EMIHUDRAFT_59431 Large ribosomal subunit protein uL23 N-terminal domain-containing protein, Emiliania huxleyi

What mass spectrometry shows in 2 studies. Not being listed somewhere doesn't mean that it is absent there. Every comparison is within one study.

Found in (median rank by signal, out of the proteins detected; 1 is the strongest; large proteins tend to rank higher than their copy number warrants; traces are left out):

- cultured cells — rank 470 of 2300 (2 studies, 68 to 870)

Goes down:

- Emiliania huxleyi cultures | 100 nM HHQ vs DMSO control | 1.5× (n=4)
- axenic Emiliania huxleyi CCMP2090 cultures | 100 ng/ml HHQ vs DMSO vehicle control | 1.9× (n=4)